== Q8SDE5, PHIKZ017, Pseudomonas phage phiKZ ==

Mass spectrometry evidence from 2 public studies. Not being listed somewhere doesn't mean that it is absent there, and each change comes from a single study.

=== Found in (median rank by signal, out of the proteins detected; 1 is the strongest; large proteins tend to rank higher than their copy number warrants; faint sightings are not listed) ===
  cultured cells (Pseudomonas aeruginosa with Pseudomonas phage phiKZ) | no. 950 of 3000 (2 studies, 900 to 990)

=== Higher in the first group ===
  phiKZ infection (5 min) vs uninfected, without Juk [Pseudomonas aeruginosa cells grown in culture]: 8× (n=3)

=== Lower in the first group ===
  Juk-expressing vs Juk-lacking cells, both infected with phiKZ for 5 min [Pseudomonas aeruginosa cells grown in culture]: 5.1× (n=3)